# EMB1417 (Pentatricopeptide repeat-containing protein At4g21190) in Arabidopsis thaliana

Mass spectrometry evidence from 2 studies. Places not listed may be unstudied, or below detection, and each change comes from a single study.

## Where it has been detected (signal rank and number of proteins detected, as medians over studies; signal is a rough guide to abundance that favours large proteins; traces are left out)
- whole plant; rank 2700 of 10000 (1 study)

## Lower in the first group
- Arabidopsis thaliana Col-0 plants | nitrogen starvation vs control with nitrogen | quantified only in control (n=4)
- Arabidopsis thaliana plants | nitrogen starvation vs control with nitrogen, in atg8 nine-gene mutant | quantified only in atg8 control (n=4)